## Subcellular protein localisation map of Saccharomyces cerevisiae by hyperLOPIT (rows 1–458 of 916)

Budding yeast cells were lysed and their organelles separated by density gradient centrifugation. Proteins in each gradient fraction were quantified with isobaric TMT tags. Each protein was then assigned to a compartment by machine learning, based on how closely its distribution across the gradient matched that of known organelle markers. The method relies on proteins from the same organelle sedimenting together.

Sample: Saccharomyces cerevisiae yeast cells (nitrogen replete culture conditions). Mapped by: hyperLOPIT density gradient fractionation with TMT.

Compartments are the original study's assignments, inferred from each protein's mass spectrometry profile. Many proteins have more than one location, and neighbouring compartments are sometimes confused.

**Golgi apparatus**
  AIM14
  AKR1
  ANP1
  ANY1
  ATX2
  AUR1
  BSC6
  CDC1
  CDC50
  COY1
  CPR8
  DCR2: UniProt gives cytoplasm
  DNF3
  DRS2
  EMP70: UniProt gives endosome membrane and vacuole
  EPS1: UniProt gives endoplasmic reticulum
  ERV2: UniProt gives endoplasmic reticulum
  GDA1
  GDT1
  GEF1
  GMH1
  GNT1
  GOS1
  GRX6: UniProt gives vacuole
  GRX7
  HOC1
  IPT1
  KEI1
  KEX1
  KEX2
  KRE2
  KTR1
  KTR3
  KTR4
  KTR6
  KTR7
  MDR1: UniProt gives cytoplasm
  MNL2: UniProt gives endoplasmic reticulum
  MNN1
  MNN10
  MNN11
  MNN2
  MNN4
  MNN5
  MNN9
  MNT2
  MNT3
  NEO1
  NPP1
  OCH1
  PMR1
  PTM1
  RBD2
  RCY1: UniProt gives cytoplasm and bud neck
  SEC23
  SEC24
  SFB2
  SFT1
  SFT2
  STE13: UniProt gives vacuole
  SUR1
  TLG2
  TMN2: UniProt gives vacuole
  TMN3
  TPO5
  TVP18
  TVP23
  VAN1
  VPS45: UniProt gives cytoplasm and vacuole
  VRG4
  YBR220C
  YCR043C
  YHR078W
  YIF1
  YIP4
  YIP5
  YKL063C
  YMD8
  YND1
  YOL107W
  ZRG17: UniProt gives endoplasmic reticulum

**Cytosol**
  AAP1
  ADE12
  ADE13
  ADE16
  ADE17
  ADE6
  ALD2
  ALD6
  APE2
  ARC1
  ARG1
  ARG3
  ARG4
  ARO10
  ARO9
  ASN1
  ASN2
  BAT2
  BNA5
  CAF16
  CAR1
  CAR2
  CDC60
  CHC1
  CPA2
  CRM1
  CSE1
  CYS3
  CYS4
  DAK1
  DCS1
  DCS2
  DED81
  DLD3
  DUG1
  DYS1
  EMI2
  EMW1
  ENO1
  ENO2
  FBP26
  FRS1
  FRS2
  GDB1
  GEA1
  GLC3
  GLK1
  GLN4
  GLY1
  GPH1
  GPM1
  GSH1
  GSH2
  GUA1
  GUS1
  HEM13
  HIS1
  HOM2
  HOM3
  ILS1
  ISN1
  KAP104
  KAP114
  KAP123
  KAP95
  LOS1
  LYS2
  MDE1
  MES1
  MET12
  MET13
  MET18: UniProt gives nucleus
  MET5
  MRS6
  MSN5
  NIF3: UniProt gives mitochondrion
  NIP1
  NMD5
  NTH1
  OXP1
  OYE2
  OYE3
  PAN5
  PDC6
  PGI1
  PNP1
  PPT1: UniProt gives nucleus
  PRO3
  PSE1
  PYC1
  PYC2
  SAH1
  SIT4
  SSE2
  SXM1
  TDH1
  TDH2
  TDH3
  THI6
  TKL1
  TRL1
  TRM44
  TRM5
  TRP3
  TRP5
  TSA2
  UBA1
  UBP12
  UBP2
  UFD2
  UGA1
  URA2
  VAS1
  YMR196W
  YMR226C
  YNK1
  YOL098C
  ZWF1

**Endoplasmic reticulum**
  ALE1
  ALG1
  ALG11
  ALG12
  ALG2
  ALG3
  ALG5
  ALG9
  ANT1: UniProt gives peroxisome
  ARE1
  AYR1
  BFR1
  BIG1
  CBR1: UniProt gives mitochondrion
  CDS1
  CHO1
  CHO2
  CNE1
  CPR5
  CST26: UniProt gives lipid droplet
  CWH41
  CWH43
  CYB5
  DPL1
  DPM1
  EFR3
  EHT1
  ELO1
  ELO2
  ELO3
  EMC1
  EMC10
  EMC2
  EMC4
  EMC5
  ERG1
  ERG11
  ERG2
  ERG24
  ERG25
  ERG26
  ERG27
  ERG28
  ERG29
  ERG3
  ERG4
  ERG5
  ERG6
  ERG9
  ERJ5
  ERO1
  EUG1
  FMP27
  GAA1
  GET1
  GPI17
  GPI8
  GPT2
  GSF2
  GTB1
  HFD1: UniProt gives lipid droplet and mitochondrion
  HLJ1
  HMG1
  HRD3
  IFA38
  IRC22
  IST2: UniProt gives cell membrane
  KAR2
  KRE5
  LAC1
  LAG1
  LCB1
  LCB2
  LHS1
  LYS1: UniProt gives peroxisome
  MCD4
  MDH3: UniProt gives peroxisome
  MNS1
  MPD1
  MPD2
  MSC1
  MSC7
  MST28
  NCP1
  NSG1
  NSG2
  NTE1
  NVJ2
  OLE1
  OSH6
  OST1
  OST2
  OST3
  OST5
  PBR1
  PCS60: UniProt gives peroxisome
  PDI1
  PER33
  PEX11: UniProt gives peroxisome
  PEX14: UniProt gives peroxisome
  PEX25: UniProt gives peroxisome
  PGA2
  PGA3
  PHO86
  PHO88
  PIL1: UniProt gives lipid droplet
  PMT1
  PMT2
  PMT3
  PMT4
  RER2
  ROT2
  SBH1
  SCJ1
  SCP160
  SCS3
  SCS7
  SCT1
  SEC11
  SEC12
  SEC61
  SEC62
  SEC63
  SEC66
  SEC72: UniProt gives cytoplasm
  SED4
  SEY1
  SHE10: UniProt gives mitochondrion
  SHR3
  SIP3
  SLC1: UniProt gives lipid droplet
  SNL1
  SOP4
  SPC2
  SPC3
  SPF1
  SRO7: UniProt gives cytoplasm and cell membrane
  SRP101
  SRP102
  SSH1
  SSM4
  SSS1
  STE24
  STR3: UniProt gives cytoplasm and nucleus
  STT3
  TCB1
  TCB3
  TED1
  TSC10
  TSC13
  WBP1
  YET1
  YET3
  YHR045W
  YNL320W: UniProt gives mitochondrion
  YNR021W
  YOP1
  YOS9
  YPP1: UniProt gives cytoplasmic granule and cell membrane
  YPR063C

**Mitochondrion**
  AAT1
  ABF2
  ACH1: UniProt gives cytoplasm
  ACO1
  ACO2
  ACP1
  ADH3
  AIM17
  AIM24
  AIM41
  AIM45
  AIM9
  ALD4
  ALD5
  ALT1
  ARG5,6
  ARG7
  ARG8
  ATP1
  ATP15
  ATP16
  ATP17
  ATP18
  ATP2
  ATP20
  ATP3
  ATP4
  ATP5
  ATP7
  BAT1
  BIO2
  CBP3
  CBP6
  CEM1
  CIR1
  CIR2
  CIT1
  COA1
  COA6
  COQ1
  COQ11
  COQ2
  COQ5
  COR1
  COX1
  COX12
  COX15
  COX2
  COX20
  COX4
  COX5B
  COX6
  COX7
  COX9
  CPR3
  CTP1
  CYC1
  CYM1
  CYT1
  DLD1
  DLD2
  ETR1
  FMC1
  FMP10
  FMP41
  FSF1
  GCV1
  GCV2
  GCV3
  GGC1
  GRX5
  GUT2
  HEM1
  HEM15
  HSP10
  HSP60
  HSP78
  IDH1
  IDH2
  IDP1
  ILV1
  ILV2
  ILV3
  ILV5
  ILV6
  IMG2
  ISD11
  KGD1
  KGD2
  LAT1
  LEU9
  LPD1
  LSC1
  LSC2
  LYS12
  LYS4
  MAE1
  MAM33
  MAS1

The assigned compartments hold expected residents. Examples include core proteasome subunits, ribosomal proteins of both subunits, and the mitochondrial TOM40 import pore with the phosphate carrier MIR1. The vacuole list has the V-ATPase subunit VPH1 and amino-acid and metal transporters, and the plasma membrane list has the proton pump PMA1 and the glucose transporter HXT2. Each protein is given one main location from co-fractionation, so proteins that traffic or reside in several places, such as the COPII coat protein SEC23 or the helicase DBP2, may be placed where they sediment rather than where they act.